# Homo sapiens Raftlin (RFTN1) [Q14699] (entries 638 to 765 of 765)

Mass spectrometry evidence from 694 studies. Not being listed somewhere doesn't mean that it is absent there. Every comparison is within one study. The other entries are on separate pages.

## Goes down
* human LN-229 glioblastoma cells stably expressing shRNA | HOTAIRM1 shRNA knockdown vs non-target shRNA | 1.8-fold (n=4)
* lung tissue of non-small cell lung cancer patients | lung tumor vs normal tumor-adjacent tissue | 1.9-fold (n=25)
* early-stage non-small cell lung cancer tumours | squamous cell carcinoma vs adenocarcinoma | 1.4-fold (n=32)
* early-stage non-small cell lung cancer tumours | large cell carcinoma vs adenocarcinoma | 1.4-fold (n=22)
* primary non-small cell lung tumours from patients | squamous cell carcinoma vs adenocarcinoma | 1.6-fold (n=24)
* human macrophages cultured on type I collagen | M2a vs M1 polarization, both in 2D culture | 3.1-fold (n=2)
* human MDA-MB-231 triple-negative breast cancer cells | radioresistant vs parental (radiosensitive) | 1.5-fold (n=3)
* extracellular vesicles secreted by human MOLM-14 acute myeloid leukemia cells | 100 nM crenolanib vs DMSO control | 1.6-fold (n=3)
* extracellular vesicles secreted by human MOLM-14 acute myeloid leukemia cells | 10 nM crenolanib plus 50 nM HPI-1 vs DMSO control | 1.5-fold (n=3)
* primary human monocyte-derived macrophages differentiated in vitro from blood CD14+ monocytes | M2a (M-CSF, then IL-4 and IL-13) vs M1 (GM-CSF, then LPS and IFN-γ) | 4.5-fold (n=4)
* primary human monocyte-derived macrophages differentiated in vitro from blood CD14+ monocytes | M2c (M-CSF, then IL-10) vs M1 (GM-CSF, then LPS and IFN-γ) | 7.3-fold (n=4)
* primary human myotubes differentiated in culture from skeletal muscle myoblasts in serum-free medium | IGF1 supplementation vs none, day 3 of differentiation | 1.6-fold (n=4)
* primary human myotubes differentiated in culture from skeletal muscle myoblasts in serum-free medium | IGF1 supplementation vs none, day 5 of differentiation | 1.7-fold (n=4)
* primary human myotubes differentiated in culture from skeletal muscle myoblasts in serum-free medium | day 10 vs day 1 of differentiation, without IGF1 | 1.8-fold (n=4)
* primary human myotubes differentiated in culture from skeletal muscle myoblasts in serum-free medium | day 10 vs day 1 of differentiation, with IGF1 | 2-fold (n=4)
* membrane proteins enriched by Triton X-114 phase separation from human P493-6 cells | 100 nM IMP1088 for 18 h vs DMSO | 1.6-fold (n=4)
* in vitro differentiated human SGBS adipocytes | 10 µM TBBPA vs DMSO (4 days) | 2.1-fold (n=4)
* in vitro differentiated human SGBS adipocytes | 10 µM TCBPA vs DMSO (4 days) | 2.2-fold (n=4)
* in vitro differentiated human SGBS adipocytes | rosiglitazone vs DMSO (8 days) | 1.9-fold (n=3)
* in vitro differentiated human SGBS adipocytes | 10 µM TBBPA vs DMSO (8 days) | 3.7-fold (n=4); this study has 3 more such comparisons
* human SH-SY5Y neuroblastoma cells | heterozygous USP7 knockout vs wild type, differentiated | 1.9-fold (n=3)
* human SH-SY5Y neuroblastoma cells | differentiation for 10 days vs undifferentiated, wild type | 1.8-fold (n=3)
* full-thickness skin biopsies from leg wounds of healthy older adults | 2 days after wounding vs 1 day after wounding | 1.5-fold (n=14)
* full-thickness skin biopsies from leg wounds of healthy older adults | 7 days after wounding vs 1 day after wounding | 1.9-fold (n=14)
* sonicate fluid from arthroplasty components removed at revision surgery from people | periprosthetic joint infection vs non-infectious arthroplasty failure | 1.8-fold (n=24)
* laser-microdissected grey matter of temporal cortex from human post-mortem brain | semantic dementia vs non-demented controls | 1.6-fold (n=22)
* human umbilical vein endothelial cells (HUVEC) cultured under flow or static conditions | laminar vs oscillatory shear stress | 1.6-fold (n=4)
* tissue-engineered human veins | reconditioning with whole blood vs decellularized | 1.4-fold (n=15)

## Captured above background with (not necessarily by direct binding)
* PhastID proximity-labeling streptavidin pull-downs from human A549 cells | wild-type KRAS PhastID pull-down vs no-bait control | quantified only in KRAS WT bait (n=3)
* PhastID proximity-labeling streptavidin pull-downs from human A549 cells | KRAS G12C PhastID pull-down vs no-bait control | quantified only in KRAS G12C bait (n=3)
* PhastID proximity-labeling streptavidin pull-downs from human A549 cells | KRAS G12D PhastID pull-down vs no-bait control | quantified only in KRAS G12D bait (n=3)
* PhastID proximity-labeling streptavidin pull-downs from human A549 cells | KRAS G12V PhastID pull-down vs no-bait control | quantified only in KRAS G12V bait (n=3)
* streptavidin pull-downs of biotinylated proteins from CD9-knockout human A549 lung epithelial cells | CD9-TurboID vs cytosolic TurboID, 30 min biotin | quantified only in CD9 uninfected 30 min (n=3)
* streptavidin pull-downs of biotinylated proteins from CD9-knockout human A549 lung epithelial cells | CD9-TurboID vs cytosolic TurboID, 60 min biotin | quantified only in CD9 uninfected 60 min (n=3)
* streptavidin pull-downs of biotinylated proteins from CD9-knockout human A549 lung epithelial cells | CD9-TurboID vs cytosolic TurboID, 240 min biotin | quantified only in CD9 uninfected 240 min (n=3)
* extracellular vesicles from primary human dermal fibroblasts cultured in serum-free medium vs conditioned medium of primary human dermal fibroblasts cultured in serum-free medium | extracellular vesicles vs conditioned medium | quantified only in DF vesicles (n=3)
* biotinylated DNA pull-downs from nuclear extracts of human glioblastoma stem cells | IQGAP3 promoter region 1 DNA pull-down vs control pull-down | quantified only in promoter region 1 (n=2)
* biotinylated DNA pull-downs from nuclear extracts of human glioblastoma stem cells | IQGAP3 promoter region 2 DNA pull-down vs control pull-down | quantified only in promoter region 2 (n=2)
* anti-HA pull-downs from human HEK293 cells | wild-type HA-N-MYC pull-down vs control pull-down | 5.4-fold (n=2)
* anti-HA pull-downs from human HEK293 cells | P44L HA-N-MYC pull-down vs control pull-down | 4.7-fold (n=2)
* streptavidin pull-downs from human Flp-In T-REx HEK293 cells expressing BirA* fusion proteins, treated with tetracycline and biotin | EPHB6-BirA*-FLAG pull-down vs YFP-BirA*-FLAG control | quantified only in EPHB6 bait (n=3)
* streptavidin pull-downs of miniTurbo proximity labelling in human Flp-In T-REx 293 cells | LYN-miniTurbo pull-down vs GFP-miniTurbo, both DMSO | 11-fold (n=3)
* streptavidin pull-downs of biotinylated proteins from human Flp-In T-REx 293 cells expressing TurboID fusions | TurboID-TMEM192 vs cytosolic TurboID-NES, both after starvation and replenishment | 2.3-fold (n=3)
* streptavidin pull-downs from human HEK293 T-REx cells expressing BirA*-FLAG fusions, induced with tetracycline and treated with biotin | EPHA2-BirA*-FLAG BioID vs YFP-BirA*-FLAG control | quantified only in EPHA2 BioID (n=3)
* streptavidin pull-downs of miniTurbo proximity labelling in human KBM7 cells | BLK-miniTurbo pull-down vs GFP-miniTurbo, both DMSO | 2.7-fold (n=3)
* anti-FLAG pull-downs from human MDA-MB-231 cells | Flag-UBL3 pull-down vs Flag-UBL3 C113/114A mutant pull-down | quantified only in Flag-UBL3 (n=3)
* anti-galectin-9 immunoprecipitates from human monocyte-derived dendritic cells vs anti-IgG isotype control immunoprecipitates from human monocyte-derived dendritic cells | galectin-9 IP vs isotype IgG IP | quantified only in Gal9 IP (n=3)
* streptavidin pull-downs of biotinylated proteins from human MRC-5/hTERT lung fibroblasts expressing TurboID fusions | STAT1-TurboID vs TurboID-GFP, both with IFN-α2 for 20 min | 2.2-fold (n=3)
* streptavidin pull-downs of biotinylated proteins from human MRC-5/hTERT lung fibroblasts expressing TurboID fusions | TYK2-TurboID vs TurboID-GFP-NES, both with IFN-α2 for 20 min | 3.4-fold (n=3)
* streptavidin pull-downs of biotinylated proteins from human MRC-5/hTERT lung fibroblasts expressing TurboID fusions | TYK2-TurboID vs TurboID-GFP-NES, both with IFN-α2 for 120 min | 5-fold (n=3)
* streptavidin pull-downs from human RAMOS cells labelled in cells with an alkyne probe | probe 12 pull-down vs DMSO | 4.6-fold (n=3)

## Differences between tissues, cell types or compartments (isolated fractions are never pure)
* Homo sapiens | embryonal carcinoma cells vs foreskin fibroblasts | quantified only in Fibroblasts (n=3)
* Homo sapiens | blood outgrowth endothelial cells vs umbilical vein endothelial cells, both untreated | 1.8-fold higher (n=3)
* archival FFPE triple-negative breast cancer tissue, laser-microdissected cellular neighborhoods | immune-enriched vs tumor-enriched cellular neighborhood | 6.3-fold higher (n=4)
* Homo sapiens culture medium | CAF secretome vs colorectal cancer cell secretome | 3.2-fold higher (n=9)
* Homo sapiens | cancer-associated fibroblasts vs cancer cell lines | 53-fold higher (n=3)
* Homo sapiens cardiac progenitor cells extracellular vesicles | P1 subpopulation vs unfractionated bulk sEVs | 3-fold higher (n=4)
* small extracellular vesicles from human cardiac progenitor cell cultures, SEC-separated | P1 vs P2 subpopulation | 3.5-fold higher (n=4)
* Homo sapiens CD4+ T cells | membrane/organelle fraction vs cytosol, resting cells | 5-fold higher (n=3)
* cortical brain tissue of healthy adult humans | isolated cerebral vessels vs bulk cortical tissue | 2-fold higher (n=4)
* Homo sapiens cultured cells | nucleus vs cytoplasm in mock-infected cells | 13-fold higher (n=4)
* Homo sapiens | embryonic stem cells vs foreskin fibroblasts | quantified only in Fibroblasts (n=3)
* Homo sapiens | fibroblasts vs embryonic stem cells | 4-fold higher (n=3)
* Homo sapiens | fibroblasts vs iPSCs | 11-fold higher (n=3)
* Homo sapiens | foreskin fibroblasts vs H9 embryonic stem cells | 6-fold higher (n=3)
* Homo sapiens | foreskin fibroblasts vs HS980 embryonic stem cells | 5.5-fold higher (n=3)
* Homo sapiens foreskin fibroblasts | nuclear vs cytoplasmic fraction, mock-infected | 4-fold higher (n=3)
* Homo sapiens HBMEC/ciB cells | plasma membrane vs crude membrane in HBMEC/ciB cells | 1.7-fold higher (n=3)
* Homo sapiens plasma membrane | HBMEC/ciB vs hCMEC/D3 plasma membrane | 2.2-fold lower (n=3)
* Homo sapiens hCMEC/D3 cells | plasma membrane vs crude membrane in hCMEC/D3 cells | 1.8-fold higher (n=3)
* Homo sapiens HEK293F cells | nuclear fraction vs cytoplasmic fraction | 4.5-fold higher (n=4)
* Homo sapiens | hepatic stellate cells vs hepatocytes | 4.3-fold higher (n=3)
* Homo sapiens | HepG2 cells vs PH5CH hepatocytes | 4.9-fold lower (n=3)
* Homo sapiens | HUVECs vs iPSCs | 7.2-fold higher (n=3)
* extracellular vesicles from conditioned medium of human Jurkat cells | 30,000 g pellet vs 10,000 g pellet | 1.9-fold higher (n=3)
* extracellular vesicles from conditioned medium of human Jurkat cells | 100,000 g pellet vs 10,000 g pellet | 2.9-fold higher (n=3)
* laser-microdissected formalin-fixed paraffin-embedded lung sections from people with idiopathic pulmonary fibrosis | blood vessels vs alveoli | 37-fold higher (n=3)
* Homo sapiens | stroma vs tumor epithelium | 4.6-fold higher (n=15)
* Homo sapiens | PC3 vs 22RV1 cells, both vehicle controls in full medium | 1.8-fold lower (n=2)
* Homo sapiens | regulatory T cells vs conventional CD4+ T cells | 1.7-fold higher (n=3)
* Homo sapiens cell surface | RS4;11 B-ALL cells vs EBV B lymphoblastoid cells | 4.1-fold lower (n=3)
* Homo sapiens | skull vs pelvis | 1.7-fold higher (n=15)
* Homo sapiens | skull vs vertebra | 1.6-fold higher (n=15)
* Homo sapiens trophectoderm stem cells | extracellular vesicles vs whole cell lysate | 45-fold higher (n=6)
* Homo sapiens | whole adipose tissue vs stromal vascular fraction | 1.7-fold higher (n=7)

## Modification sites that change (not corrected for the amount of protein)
* K31 ubiquitylation (GlyGly on lysine) (Q14699): left atrial appendage tissue of patients undergoing cardiac valve surgery | atrial fibrillation vs sinus rhythm | 1.8-fold higher (n=3)
* S199 phosphorylation (Q14699): human 59M ovarian cancer cells | CT45 siRNA vs control siRNA, untreated | 1.9-fold lower (n=4)
* S199 phosphorylation (Q14699): human 59M ovarian cancer cells | CT45 siRNA vs control siRNA, carboplatin | 2.1-fold lower (n=4)
* S199 phosphorylation (Q14699): primary human monocyte-derived macrophages differentiated in vitro from blood CD14+ monocytes | M2a (M-CSF, then IL-4 and IL-13) vs M1 (GM-CSF, then LPS and IFN-γ) | 4.1-fold lower (n=4)
* S199 phosphorylation (Q14699): differentiated human SGBS adipocytes at day 12 vs human SGBS preadipocytes | differentiated adipocytes (solvent) vs preadipocytes | 13-fold higher (n=4)
* S199 phosphorylation (Q14699): human skin-derived mast cells cultured from skin | SCF (30 min) vs untreated | 1.9-fold lower (n=3)
* S199 phosphorylation (Q14699): human skin-derived mast cells cultured from foreskin tissue | SCF (30 min) vs untreated | 1.9-fold lower (n=3)
* S220 phosphorylation (Q14699): human cardiac myocytes (HCM) in culture | 10% serum (10 min) vs untreated | 3-fold lower (n=4)
* S220 phosphorylation (Q14699): human Jurkat T cells | activation for 6 h vs unstimulated | 2.7-fold higher (n=3)
* S220 phosphorylation (Q14699): human MDA-MB-231 breast cancer cells | 500 nM HSND80 (4 h) vs DMSO | 2.5-fold lower (n=4)
* S220 phosphorylation (Q14699): human retinal pigment epithelial cells | USP7 inhibitor (4 h) vs untreated | 1.4-fold lower (n=2)
* S220 phosphorylation (Q14699): human retinal pigment epithelial cells | okadaic acid vs untreated | 1.3-fold lower (n=3)
* S220 phosphorylation (Q14699): human RPE1 epithelial cells | DYRK1B-SFB overexpression (doxycycline, 36 h) vs DYRK1B control line | 2.4-fold higher (n=2)
* S220 phosphorylation (Q14699): human RPE-1 retinal pigment epithelial cells | DYRK1A(WT)-SFB overexpression vs parental | 3-fold higher (n=4)
* S220 phosphorylation (Q14699): human RPE-1 retinal pigment epithelial cells | kinase-dead DYRK1A(K188R)-SFB vs wild-type DYRK1A-SFB overexpression | 3.6-fold lower (n=4)
* S220 phosphorylation (Q14699): human pluripotent stem cells differentiating into cerebral organoids | 8 days vs 0 min of differentiation | 2.3-fold higher (n=4)
* S224 phosphorylation (Q14699): human RPE-1 retinal pigment epithelial cells | DYRK1A(WT)-SFB overexpression vs parental | 3.8-fold higher (n=4)
* S224 phosphorylation (Q14699): human RPE-1 retinal pigment epithelial cells | kinase-dead DYRK1A(K188R)-SFB vs wild-type DYRK1A-SFB overexpression | 5.3-fold lower (n=4)
* S238 phosphorylation (Q14699): washed blood platelets from healthy adult volunteers | CRP-XL (10 µg/ml, 5 min) vs resting | 1.6-fold higher (n=5)
* S238 phosphorylation (Q14699): human cardiac myocytes (HCM) in culture | 10% serum (10 min) vs untreated | 19-fold higher (n=4)
* S239 phosphorylation (Q14699): human BL-2 Burkitt lymphoma cells | 30 min anti-IgM stimulation vs unstimulated, both with DMSO solvent | 1.6-fold higher (n=2)
* S241 phosphorylation (Q14699): human cardiac myocytes (HCM) in culture | 10% serum (10 min) vs untreated | 4-fold higher (n=4)
* S241 phosphorylation (Q14699): human RPE-1 retinal pigment epithelial cells | DYRK1A(WT)-SFB overexpression vs parental | 1.9-fold higher (n=4)
* S241 phosphorylation (Q14699): human RPE-1 retinal pigment epithelial cells | kinase-dead DYRK1A(K188R)-SFB vs wild-type DYRK1A-SFB overexpression | 1.9-fold lower (n=4)
* S250 phosphorylation (Q14699): human BL-2 Burkitt lymphoma cells | 30 min anti-IgM stimulation vs unstimulated, both with DMSO solvent | 1.4-fold higher (n=2)
* S250 phosphorylation (Q14699): human cardiac myocytes (HCM) in culture | 10% serum (10 min) vs untreated | 29-fold higher (n=4)
* S450 phosphorylation (Q14699): human BL-2 Burkitt lymphoma cells | 30 min anti-IgM stimulation vs unstimulated, both with DMSO solvent | 1.6-fold higher (n=2)
* S450 phosphorylation (Q14699): differentiated human SGBS adipocytes at day 12 | 2 µM rosiglitazone vs solvent control | 1.9-fold higher (n=4)
* S450 phosphorylation (Q14699): differentiated human SGBS adipocytes at day 12 vs human SGBS preadipocytes | differentiated adipocytes (solvent) vs preadipocytes | 30-fold higher (n=4)
* S450 phosphorylation (Q14699): human skin-derived mast cells cultured from skin | SCF (8 min) vs untreated | quantified only in SCF 8 min (n=3)
* S450 phosphorylation (Q14699): human skin-derived mast cells cultured from foreskin tissue | SCF (8 min) vs untreated | quantified only in SCF 8 min (n=3)
* S521 phosphorylation (Q14699): human BL-2 Burkitt lymphoma cells | 30 min anti-IgM stimulation vs unstimulated, both with DMSO solvent | 1.4-fold higher (n=2)
* S521 phosphorylation (Q14699): human cardiac myocytes (HCM) in culture | 10% serum (10 min) vs untreated | 3.8-fold higher (n=4)
* S521 phosphorylation (Q14699): human skin-derived mast cells cultured from skin | SCF (30 min) vs untreated | quantified only in SCF 30 min (n=3)
* S521 phosphorylation (Q14699): human skin-derived mast cells cultured from foreskin tissue | SCF (30 min) vs untreated | quantified only in SCF 30 min (n=3)
* S555 phosphorylation (Q14699): human retinal pigment epithelial cells | okadaic acid vs untreated | 3.8-fold higher (n=3)
* S555 phosphorylation (Q14699): human RPE-1 retinal pigment epithelial cells | DYRK1A(WT)-SFB overexpression vs parental | 1.8-fold higher (n=4)
* T22 phosphorylation (Q14699): human BL-2 Burkitt lymphoma cells | 30 min anti-IgM stimulation vs unstimulated, both with DMSO solvent | 1.8-fold lower (n=2)
* T552 phosphorylation (Q14699): primary human monocyte-derived macrophages differentiated in vitro from blood CD14+ monocytes | M2a (M-CSF, then IL-4 and IL-13) vs M1 (GM-CSF, then LPS and IFN-γ) | 8.3-fold lower (n=4)
* Y122 tyrosine phosphorylation (Q14699): human HBL1 B-cell lymphoma cells | CSK inhibitor (15 min) vs DMSO | 1.5-fold lower (n=3)
* Y20 tyrosine phosphorylation (Q14699): human TMD8 B-cell lymphoma cells expressing analog-sensitive CSK-T266G | 3-IB-PP1 (15 min) vs DMSO | 1.9-fold lower (n=2)
* Y20 tyrosine phosphorylation (Q14699): human TMD8 B-cell lymphoma cells | CSK inhibitor (15 min) vs DMSO | 2-fold lower (n=3)
* Y20 tyrosine phosphorylation (Q14699): human TMD8 B-cell lymphoma cells | CSK inhibitor (120 min) vs DMSO | 1.9-fold lower (n=3)